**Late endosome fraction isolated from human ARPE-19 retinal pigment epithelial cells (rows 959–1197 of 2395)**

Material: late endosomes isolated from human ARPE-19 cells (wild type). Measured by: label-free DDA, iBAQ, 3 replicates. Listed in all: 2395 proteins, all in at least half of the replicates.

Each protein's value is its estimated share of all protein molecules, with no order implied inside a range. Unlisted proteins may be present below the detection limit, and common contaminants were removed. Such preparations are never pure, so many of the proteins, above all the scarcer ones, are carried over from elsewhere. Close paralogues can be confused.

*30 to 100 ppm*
• ABHD17B (Alpha/beta hydrolase domain-containing protein 17B) [Q5VST6]	annotated in: cell membrane and recycling endosome membrane
• ACLY (ATP-citrate synthase) [P53396]	annotated in: cytoplasm and cytosol
• ADPGK (ADP-dependent glucokinase) [Q9BRR6]	annotated in: secreted
• AGPAT1 (1-acyl-sn-glycerol-3-phosphate acyltransferase alpha) [Q99943]	annotated in: endoplasmic reticulum
• AIFM2 (Ferroptosis suppressor protein 1) [Q9BRQ8]	annotated in: lipid droplet and cell membrane
• ALDH1A3 (Retinaldehyde dehydrogenase 3) [P47895]	annotated in: cytoplasm
• ALDOC (Fructose-bisphosphate aldolase C) [P09972]
• ANTXR2 (Anthrax toxin receptor) [J3KPY9]
• ANXA11 (Annexin A11) [P50995]	annotated in: cytoplasm and melanosome
• AP1S2 (AP-1 complex subunit sigma-2) [P56377]	annotated in: Golgi and cytoplasmic vesicle membrane
• APOL2 (Apolipoprotein L2) [Q9BQE5]	annotated in: cytoplasm
• ARF4 (ADP-ribosylation factor 4) [P18085]	annotated in: Golgi and membrane
• ARHGAP1 (Rho GTPase-activating protein 1) [Q07960]	annotated in: cytoplasm
• ARPC1B (Actin-related protein 2/3 complex subunit 1B) [O15143]	annotated in: cytoplasm and cytoskeleton
• ATL2 (Atlastin-2) [Q8NHH9]	annotated in: endoplasmic reticulum
• ATP11C (Phospholipid-transporting ATPase IG) [Q8NB49]	annotated in: cell membrane and endoplasmic reticulum
• ATP9A (Probable phospholipid-transporting ATPase IIA) [O75110]	annotated in: early endosome membrane and recycling endosome membrane
• ATP9B (Probable phospholipid-transporting ATPase IIB) [O43861]	annotated in: Golgi
• AXL (Tyrosine-protein kinase receptor UFO) [P30530]	annotated in: cell membrane
• B4GALT1 (Beta-1,4-galactosyltransferase 1) [P15291]	annotated in: Golgi and cell membrane
• B4GALT3 (Beta-1,4-galactosyltransferase 3) [O60512]	annotated in: Golgi
• BICD2 (Protein bicaudal D homolog 2) [Q8TD16]	annotated in: Golgi and cytoplasm
• BORCS6 (BLOC-1-related complex subunit 6) [Q96GS4]	annotated in: lysosome
• CAMLG (Guided entry of tail-anchored proteins factor CAMLG) [P49069]	annotated in: endoplasmic reticulum
• CANT1 (Soluble calcium-activated nucleotidase 1) [Q8WVQ1]	annotated in: endoplasmic reticulum and Golgi
• CASK (Peripheral plasma membrane protein CASK) [O14936]	annotated in: nucleus and cytoplasm
• CAVIN1 (Caveolae-associated protein 1) [Q6NZI2]	annotated in: membrane and caveola
• CCDC22 (Coiled-coil domain-containing protein 22) [O60826]	annotated in: endosome and cytoplasm
• CCN2 (CCN family member 2) [P29279]	annotated in: secreted and extracellular space
• CCN3 (CCN family member 3) [P48745]	annotated in: secreted and cytoplasm
• CCT4 (T-complex protein 1 subunit delta) [P50991]	annotated in: cytoplasm and melanosome
• CCT6A (T-complex protein 1 subunit zeta) [P40227]	annotated in: cytoplasm
• CDK18 (Cyclin-dependent kinase 18) [Q07002]
• CFH (Complement factor H) [P08603]	annotated in: secreted
• CHID1 (Chitinase domain-containing protein 1) [Q9BWS9]	annotated in: secreted and lysosome
• CHMP2B (Charged multivesicular body protein 2b) [Q9UQN3]	annotated in: cytoplasm and cytosol
• CHMP3 (Charged multivesicular body protein 3) [Q9Y3E7]	annotated in: cytoplasm and cytosol
• CHPT1 (Cholinephosphotransferase 1) [Q8WUD6]	annotated in: Golgi
• CHST3 (Carbohydrate sulfotransferase 3) [Q7LGC8]	annotated in: Golgi
• CLIC4 (Chloride intracellular channel protein 4) [Q9Y696]	annotated in: cytoplasm and cytoskeleton
• CLPTM1L (Lipid scramblase CLPTM1L) [Q96KA5]	annotated in: endoplasmic reticulum
• CNN3 (Calponin-3) [Q15417]
• COMMD2 (COMM domain-containing protein 2) [Q86X83]	annotated in: cytoplasm
• COMMD4 (COMM domain-containing protein 4) [Q9H0A8]	annotated in: cytoplasm and nucleus
• COMMD9 (COMM domain-containing protein 9) [Q9P000]	annotated in: nucleus and cytoplasmic vesicle
• COTL1 (Coactosin-like protein) [Q14019]	annotated in: cytoplasm and cytoskeleton
• CRIM1 (Cysteine-rich motor neuron 1 protein) [Q9NZV1]	annotated in: secreted and cell membrane
• CROCC (Rootletin) [Q5TZA2]	annotated in: cytoplasm and cytoskeleton
• CST3 (Cystatin-C) [P01034]	annotated in: secreted
• CUL3 (Cullin-3) [Q13618]	annotated in: nucleus and Golgi
• CYB5R1 (NADH-cytochrome b5 reductase 1) [Q9UHQ9]	annotated in: membrane
• DAG1 (Dystroglycan 1) [Q14118]	annotated in: secreted and extracellular space
• DEGS1 (Sphingolipid delta(4)-desaturase DES1) [O15121]	annotated in: mitochondrion and endoplasmic reticulum
• DHRS1 (Dehydrogenase/reductase SDR family member 1) [Q96LJ7]	annotated in: endoplasmic reticulum
• DHRS7 (Dehydrogenase/reductase SDR family member 7) [Q9Y394]	annotated in: endoplasmic reticulum
• DKK1 (Dickkopf-related protein 1) [O94907]	annotated in: secreted
• DKK3 (Dickkopf-related protein 3) [Q9UBP4]	annotated in: secreted
• DNAJB12 (DnaJ homolog subfamily B member 12) [Q9NXW2]	annotated in: endoplasmic reticulum and nucleus
• DNAJC3 (DnaJ homolog subfamily C member 3) [Q13217]	annotated in: endoplasmic reticulum
• DTNA (Dystrobrevin alpha) [Q9Y4J8]	annotated in: cytoplasm and synapse
• DYSF (Dysferlin) [O75923]	annotated in: cell membrane and sarcolemma
• ECE1 (Endothelin-converting enzyme 1) [P42892]	annotated in: cell membrane
• EFEMP1 (EGF-containing fibulin-like extracellular matrix protein 1) [Q12805]	annotated in: secreted and extracellular space
• EI24 (Etoposide-induced protein 2.4 homolog) [O14681]	annotated in: nucleus and cytoplasm
• EMC1 (ER membrane protein complex subunit 1) [Q8N766]	annotated in: endoplasmic reticulum
• EMC7 (Endoplasmic reticulum membrane protein complex subunit 7) [Q9NPA0]	annotated in: endoplasmic reticulum
• EVA1A (Protein eva-1 homolog A) [Q9H8M9]	annotated in: endoplasmic reticulum and lysosome
• EVA1B (Protein eva-1 homolog B) [Q9NVM1]	annotated in: membrane
• FADS1 (Acyl-CoA (8-3)-desaturase) [O60427]	annotated in: endoplasmic reticulum and mitochondrion
• FAM3A (Protein FAM3A) [P98173]	annotated in: secreted
• FARP1 (FERM, ARHGEF and pleckstrin domain-containing protein 1) [Q9Y4F1]	annotated in: cell membrane and synapse
• FAS (Tumor necrosis factor receptor superfamily member 6) [P25445]	annotated in: cell membrane and membrane raft
• FGF2 (Fibroblast growth factor 2) [P09038]	annotated in: secreted and nucleus
• FKBP10 (Peptidyl-prolyl cis-trans isomerase FKBP10) [Q96AY3]	annotated in: endoplasmic reticulum
• FKBP3 (Peptidyl-prolyl cis-trans isomerase FKBP3) [Q00688]	annotated in: nucleus
• FLVCR1 (Choline/ethanolamine transporter FLVCR1) [Q9Y5Y0]	annotated in: cell membrane and mitochondrion
• FPR3 (N-formyl peptide receptor 3) [P25089]	annotated in: cell membrane
• FUT8 (Alpha-(1,6)-fucosyltransferase) [Q9BYC5]	annotated in: Golgi
• G6PD (Glucose-6-phosphate 1-dehydrogenase) [P11413]	annotated in: cytoplasm and cytosol
• GALNT10 (Polypeptide N-acetylgalactosaminyltransferase 10) [Q86SR1]	annotated in: Golgi
• GFRA1 (GDNF family receptor alpha-1) [P56159]	annotated in: cell membrane and Golgi
• GOLGA4 (Golgin subfamily A member 4) [Q13439]	annotated in: cytoplasm and Golgi
• GOLM2 (Protein GOLM2) [Q6P4E1]	annotated in: membrane
• GPM6A (Neuronal membrane glycoprotein M6-a) [P51674]	annotated in: cell membrane and cell projection
• GPR180 (Integral membrane protein GPR180) [Q86V85]	annotated in: membrane
• GPRC5B (G-protein coupled receptor family C group 5 member B) [Q9NZH0]	annotated in: cell membrane and cytoplasmic vesicle membrane
• GPX4 (Phospholipid hydroperoxide glutathione peroxidase GPX4) [P36969]	annotated in: mitochondrion and cytoplasm
• GSTK1 (Glutathione S-transferase kappa 1) [Q9Y2Q3]	annotated in: peroxisome
• GYG1 (Glycogenin-1) [P46976]	annotated in: cytoplasm and nucleus
• H2AX (Histone H2AX) [P16104]	annotated in: nucleus and chromosome
• HEXA (Beta-hexosaminidase subunit alpha) [P06865]	annotated in: lysosome
• HGSNAT (Heparan-alpha-glucosaminide N-acetyltransferase) [Q68CP4]	annotated in: lysosome
• HKDC1 (Hexokinase HKDC1) [Q2TB90]	annotated in: cytoplasm and mitochondrion
• HMGB2 (High mobility group protein B2) [P26583]	annotated in: nucleus and chromosome
• HSP90AA1 (Heat shock protein HSP 90-alpha) [P07900]	annotated in: nucleus and cytoplasm
• IGF1R (Insulin-like growth factor 1 receptor) [P08069]	annotated in: cell membrane
• ITGB4 (Integrin beta-4) [P16144]	annotated in: cell membrane and cell junction
• ITPR3 (Inositol 1,4,5-trisphosphate-gated calcium channel ITPR3) [Q14573]	annotated in: endoplasmic reticulum and cytoplasmic vesicle
• JPH2 (Junctophilin-2) [Q9BR39]	annotated in: cell membrane and sarcoplasmic reticulum membrane
• KMT2C (Histone-lysine N-methyltransferase 2C) [Q8NEZ4]	annotated in: nucleus
• KRT8 (Keratin, type II cytoskeletal 8) [P05787]	annotated in: cytoplasm and nucleus
• LAPTM4A (Lysosomal-associated transmembrane protein 4A) [Q15012]	annotated in: endomembrane system
• LGALS1 (Galectin-1) [P09382]	annotated in: secreted and extracellular space
• LGALS8 (Galectin-8) [O00214]	annotated in: cytoplasmic vesicle and cytoplasm
• LOX (Protein-lysine 6-oxidase) [P28300]	annotated in: secreted and extracellular space
• LPCAT1 (Lysophosphatidylcholine acyltransferase 1) [Q8NF37]	annotated in: endoplasmic reticulum and Golgi
• LPCAT3 (Lysophospholipid acyltransferase 5) [Q6P1A2]	annotated in: endoplasmic reticulum
• LRATD2 (Protein LRATD2) [Q96KN1]
• LRP10 (Low-density lipoprotein receptor-related protein 10) [Q7Z4F1]	annotated in: membrane and coated pit
• LYN (Tyrosine-protein kinase Lyn) [P07948]	annotated in: cell membrane and nucleus
• MAN1A2 (Mannosyl-oligosaccharide 1,2-alpha-mannosidase IB) [O60476]	annotated in: Golgi
• MANEAL (Glycoprotein endo-alpha-1,2-mannosidase-like protein) [Q5VSG8]	annotated in: Golgi
• MEAK7 (MTOR-associated protein MEAK7) [Q6P9B6]	annotated in: membrane and cytoplasm
• MEST (Mesoderm-specific transcript homolog protein) [Q5EB52]	annotated in: endoplasmic reticulum
• MFSD10 (Major facilitator superfamily domain-containing protein 10) [Q14728]	annotated in: nucleus and cell membrane
• MFSD5 (Molybdate-anion transporter) [Q6N075]	annotated in: cell membrane
• MGAT1 (Alpha-1,3-mannosyl-glycoprotein 2-beta-N-acetylglucosaminyltransferase) [P26572]	annotated in: Golgi and cytoplasm
• MIA3 (Transport and Golgi organization protein 1 homolog) [Q5JRA6]	annotated in: endoplasmic reticulum
• MOGS (Mannosyl-oligosaccharide glucosidase) [Q13724]	annotated in: endoplasmic reticulum
• MPDZ (Multiple PDZ domain protein) [O75970]	annotated in: cell membrane and apical cell membrane
• MTARC1 (Mitochondrial amidoxime-reducing component 1) [Q5VT66]	annotated in: mitochondrion and membrane
• MYL12A/MYL12B (Myosin regulatory light chain 12A) [P19105]
• NAGPA (N-acetylglucosamine-1-phosphodiester alpha-N-acetylglucosaminidase) [Q9UK23]	annotated in: Golgi
• NOMO3/NOMO2 (BOS complex subunit NOMO3) [P69849]	annotated in: endoplasmic reticulum
• NUMB (Protein numb homolog) [P49757]	annotated in: cell membrane and endosome membrane
• ODR4 (Protein odr-4 homolog) [Q5SWX8]	annotated in: membrane
• OSTC (Oligosaccharyltransferase complex subunit OSTC) [Q9NRP0]	annotated in: endoplasmic reticulum and membrane
• P3H1 (Prolyl 3-hydroxylase 1) [Q32P28]	annotated in: endoplasmic reticulum and secreted
• P4HA1 (Prolyl 4-hydroxylase subunit alpha-1) [P13674]	annotated in: endoplasmic reticulum
• PAICS (Bifunctional phosphoribosylaminoimidazole carboxylase/phosphoribosylaminoimidazole succinocarboxamide synthetase) [P22234]
• PEBP1 (Phosphatidylethanolamine-binding protein 1) [P30086]	annotated in: cytoplasm
• PFKP (ATP-dependent 6-phosphofructokinase, platelet type) [Q01813]	annotated in: cytoplasm
• PHB1 (Prohibitin 1) [P35232]	annotated in: mitochondrion and nucleus
• PHGDH (D-3-phosphoglycerate dehydrogenase) [O43175]
• PLCB4 (1-phosphatidylinositol 4,5-bisphosphate phosphodiesterase beta-4) [Q15147]	annotated in: cell membrane
• PLOD1 (Procollagen-lysine,2-oxoglutarate 5-dioxygenase 1) [Q02809]	annotated in: rough endoplasmic reticulum membrane
• PLS3 (Plastin-3) [P13797]	annotated in: cytoplasm
• PLSCR4 (Phospholipid scramblase 4) [Q9NRQ2]	annotated in: cell membrane and nucleus
• PNPLA6 (Patatin-like phospholipase domain-containing protein 6) [Q8IY17]	annotated in: endoplasmic reticulum
• POGLUT1 (Protein O-glucosyltransferase 1) [Q8NBL1]	annotated in: endoplasmic reticulum
• POMGNT1 (Protein O-linked-mannose beta-1,2-N-acetylglucosaminyltransferase 1) [Q8WZA1]	annotated in: Golgi
• PRDX3 (Thioredoxin-dependent peroxide reductase, mitochondrial) [P30048]	annotated in: mitochondrion and cytoplasm
• PROCR (Endothelial protein C receptor) [Q9UNN8]	annotated in: membrane
• PRPS1/PRPS2 (Ribose-phosphate pyrophosphokinase 1) [P60891]
• PSMB7 (Proteasome subunit beta type-7) [Q99436]	annotated in: cytoplasm and nucleus
• PTRH2 (Peptidyl-tRNA hydrolase 2, mitochondrial) [Q9Y3E5]	annotated in: mitochondrion
• RAB11FIP5 (Rab11 family-interacting protein 5) [Q9BXF6]	annotated in: cytoplasm and recycling endosome membrane
• RAB24 (Ras-related protein Rab-24) [Q969Q5]	annotated in: cytoplasm and cytosol
• RAB31 (Ras-related protein Rab-31) [Q13636]	annotated in: Golgi and early endosome
• RAB6C (Ras-related protein Rab-6C) [Q9H0N0]	annotated in: nucleus and cytoplasm
• RABL3 (Rab-like protein 3) [Q5HYI8]
• RAC3 (Ras-related C3 botulinum toxin substrate 3) [P60763]	annotated in: cytoplasm and endomembrane system
• RHBDD3 (Rhomboid domain-containing protein 3) [Q9Y3P4]	annotated in: membrane
• RHOB (Rho-related GTP-binding protein RhoB) [P62745]	annotated in: late endosome membrane and cell membrane
• RHOQ (Rho-related GTP-binding protein RhoQ) [P17081]	annotated in: cytoplasm and cell membrane
• RND3 (Rho-related GTP-binding protein RhoE) [P61587]	annotated in: Golgi
• RNF121 (E3 ubiquitin ligase RNF121) [Q9H920]	annotated in: endoplasmic reticulum
• RNF170 (E3 ubiquitin-protein ligase RNF170) [Q96K19]	annotated in: endoplasmic reticulum
• ROR1 (Inactive tyrosine-protein kinase transmembrane receptor ROR1) [Q01973]	annotated in: membrane and cell projection
• RPL38 (Large ribosomal subunit protein eL38) [P63173]	annotated in: cytoplasm
• RPL5 (Large ribosomal subunit protein uL18) [P46777]	annotated in: cytoplasm and nucleus
• RPS15 (Small ribosomal subunit protein uS19) [P62841]	annotated in: cytoplasm
• RPS16 (Small ribosomal subunit protein uS9) [P62249]	annotated in: cytoplasm and nucleus
• RRAGC (Ras-related GTP-binding protein C) [Q9HB90]	annotated in: cytoplasm and nucleus
• SCD5 (Stearoyl-CoA desaturase 5) [Q86SK9]	annotated in: endoplasmic reticulum
• SCRIB (Protein scribble homolog) [Q14160]	annotated in: cell membrane and cell junction
• SEC24C (Protein transport protein Sec24C) [P53992]	annotated in: cytoplasmic vesicle and copii-coated vesicle membrane
• SEC63 (Translocation protein SEC63 homolog) [Q9UGP8]	annotated in: endoplasmic reticulum
• SEL1L (Protein sel-1 homolog 1) [Q9UBV2]	annotated in: endoplasmic reticulum
• SEPTIN7 (Septin-7) [Q16181]	annotated in: cytoplasm and chromosome
• SERBP1 (SERPINE1 mRNA-binding protein 1) [Q8NC51]	annotated in: cytoplasm and nucleus
• SET/SETSIP (Protein SET) [Q01105]	annotated in: cytoplasm and cytosol
• SFT2D3 (Vesicle transport protein SFT2C) [Q587I9]	annotated in: membrane
• SGPL1 (Sphingosine-1-phosphate lyase 1) [O95470]	annotated in: endoplasmic reticulum
• SIRPA/SIRPB1 (Tyrosine-protein phosphatase non-receptor type substrate 1) [P78324]	annotated in: membrane
• SLC16A7 (Monocarboxylate transporter 2) [O60669]	annotated in: cell membrane and basolateral cell membrane
• SLC18B1 (MFS-type transporter SLC18B1) [Q6NT16]	annotated in: cytoplasmic vesicle and secretory vesicle membrane
• SLC1A4 (Neutral amino acid transporter A) [P43007]	annotated in: membrane and melanosome
• SLC22A3 (Solute carrier family 22 member 3) [O75751]	annotated in: cell membrane and apical cell membrane
• SLC27A4 (Long-chain fatty acid transport protein 4) [Q6P1M0]	annotated in: endoplasmic reticulum
• SLC35A1 (CMP-sialic acid transporter) [P78382]	annotated in: Golgi
• SLC37A4 (Glucose-6-phosphate exchanger SLC37A4) [O43826]	annotated in: endoplasmic reticulum
• SLC41A1 (Solute carrier family 41 member 1) [Q8IVJ1]	annotated in: cell membrane and basolateral cell membrane
• SLC4A2 (Anion exchange protein 2) [P04920]	annotated in: apical cell membrane and basolateral cell membrane
• SLIT3 (Slit homolog 3 protein) [O75094]	annotated in: secreted
• SLMAP (Sarcolemmal membrane-associated protein) [Q14BN4]	annotated in: cell membrane and sarcolemma
• SNTB1 (Beta-1-syntrophin) [Q13884]	annotated in: cell membrane and sarcolemma
• SNTB2 (Beta-2-syntrophin) [Q13425]	annotated in: membrane and cytoplasmic vesicle
• SNX12 (Sorting nexin-12) [Q9UMY4]	annotated in: membrane
• SPTLC2 (Serine palmitoyltransferase 2) [O15270]	annotated in: endoplasmic reticulum
• SRP14 (Signal recognition particle 14 kDa protein) [P37108]	annotated in: cytoplasm
• ST13/ST13P5/ST13P4 (Hsc70-interacting protein) [P50502]	annotated in: cytoplasm
• STBD1 (Starch-binding domain-containing protein 1) [O95210]	annotated in: preautophagosomal structure membrane and endoplasmic reticulum
• STEAP3 (Metalloreductase STEAP3) [Q658P3]	annotated in: endosome membrane
• STK11IP (Serine/threonine-protein kinase 11-interacting protein) [Q8N1F8]	annotated in: cytoplasm
• STK16 (Serine/threonine-protein kinase 16) [O75716]	annotated in: cytoplasm and perinuclear region
• STX11 (Syntaxin-11) [O75558]	annotated in: membrane and Golgi
• STX6 (Syntaxin-6) [O43752]	annotated in: Golgi and recycling endosome membrane
• SUMF1 (Formylglycine-generating enzyme) [Q8NBK3]	annotated in: endoplasmic reticulum
• SV2A (Synaptic vesicle glycoprotein 2A) [Q7L0J3]	annotated in: presynapse and cytoplasmic vesicle
• SYNGR3 (Synaptogyrin-3) [O43761]	annotated in: cytoplasmic vesicle and secretory vesicle
• SYS1 (Protein SYS1 homolog) [Q8N2H4]	annotated in: Golgi
• TFPI (Tissue factor pathway inhibitor) [P10646]	annotated in: secreted and microsome membrane
• TM7SF2 (Delta(14)-sterol reductase TM7SF2) [O76062]	annotated in: microsome membrane and endoplasmic reticulum
• TMEM104 (Transmembrane protein 104) [Q8NE00]	annotated in: membrane
• TMEM132A (Transmembrane protein 132A) [Q24JP5]	annotated in: Golgi and endoplasmic reticulum
• TMEM168 (Transmembrane protein 168) [Q9H0V1]	annotated in: nucleus
• TMEM184C (Transmembrane protein 184C) [Q9NVA4]	annotated in: membrane
• TMEM222 (Transmembrane protein 222) [Q9H0R3]	annotated in: membrane and cell projection
• TMEM243 (Transmembrane protein 243) [Q9BU79]	annotated in: membrane
• TMEM59 (Transmembrane protein 59) [Q9BXS4]	annotated in: late endosome membrane and lysosome
• TNFRSF12A (Tumor necrosis factor receptor superfamily member 12A) [Q9NP84]	annotated in: membrane
• TOMM40 (Mitochondrial import receptor subunit TOM40 homolog) [O96008]	annotated in: mitochondrion
• TOMM6 (Mitochondrial import receptor subunit TOM6 homolog) [Q96B49]	annotated in: mitochondrion
• TOR1B (Torsin-1B) [O14657]	annotated in: endoplasmic reticulum and nucleus
• TPI1 (Triosephosphate isomerase) [P60174]	annotated in: cytoplasm
• TPRG1L (Tumor protein p63-regulated gene 1-like protein) [Q5T0D9]	annotated in: cytoplasmic vesicle and secretory vesicle
• TRAPPC13 (Trafficking protein particle complex subunit 13) [A5PLN9]
• TRAPPC5 (Trafficking protein particle complex subunit 5) [Q8IUR0]	annotated in: Golgi and endoplasmic reticulum
• TRAPPC6B (Trafficking protein particle complex subunit 6B) [Q86SZ2]	annotated in: Golgi and endoplasmic reticulum
• TRIM4 (E3 ubiquitin-protein ligase TRIM4) [Q9C037]	annotated in: cytoplasm
• TSG101 (Tumor susceptibility gene 101 protein) [Q99816]	annotated in: cytoplasm and early endosome membrane
• TSPAN14 (Tetraspanin-14) [Q8NG11]	annotated in: cell membrane
• TSPAN9 (Tetraspanin-9) [O75954]	annotated in: membrane
• TXNDC12 (Thioredoxin domain-containing protein 12) [O95881]	annotated in: endoplasmic reticulum
• UBTD1 (Ubiquitin domain-containing protein 1) [Q9HAC8]
• VASN (Vasorin) [Q6EMK4]	annotated in: membrane and secreted
• VKORC1L1 (Vitamin K epoxide reductase complex subunit 1-like protein 1) [Q8N0U8]	annotated in: endoplasmic reticulum
• VMA21 (Vacuolar ATPase assembly integral membrane protein VMA21) [Q3ZAQ7]	annotated in: endoplasmic reticulum and cytoplasmic vesicle
• VPS13C (Intermembrane lipid transfer protein VPS13C) [Q709C8]	annotated in: mitochondrion and lipid droplet
• VPS35L (VPS35 endosomal protein-sorting factor-like) [Q7Z3J2]	annotated in: membrane and endosome
• VSIR (V-type immunoglobulin domain-containing suppressor of T-cell activation) [Q9H7M9]	annotated in: cell membrane
• WDR1 (WD repeat-containing protein 1) [O75083]	annotated in: cytoplasm and cytoskeleton
• WDR48 (WD repeat-containing protein 48) [Q8TAF3]	annotated in: nucleus and cytoplasm
• YIF1B (Protein YIF1) [K7EPQ7]
• YWHAB (14-3-3 protein beta/alpha) [P31946]	annotated in: cytoplasm and melanosome
• YWHAH (14-3-3 protein eta) [Q04917]
• ZDHHC20 (Palmitoyltransferase ZDHHC20) [Q5W0Z9]	annotated in: Golgi and cell membrane
• ZDHHC3 (Palmitoyltransferase ZDHHC3) [Q9NYG2]	annotated in: Golgi